**Gallus gallus NR2F2 (COUP transcription factor 2)**

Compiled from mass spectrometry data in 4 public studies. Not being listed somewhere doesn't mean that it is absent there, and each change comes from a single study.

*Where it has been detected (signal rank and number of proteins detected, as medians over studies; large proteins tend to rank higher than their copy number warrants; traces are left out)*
- brain; no. 2000 of 6300 (1 study)
- bursa of Fabricius (Gallus gallus with Reticuloendotheliosis virus); no. 3000 of 5600 (1 study)
- liver; no. 3000 of 5300 (1 study)
- chondrogenic micromass culture; no. 4000 of 5900 (1 study)

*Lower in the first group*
- day 6 vs day 1 of chondrogenic culture, in chondrogenic micromass cultures from chicken embryonic limb bud chondroprogenitor cells: 2.8× (n=3)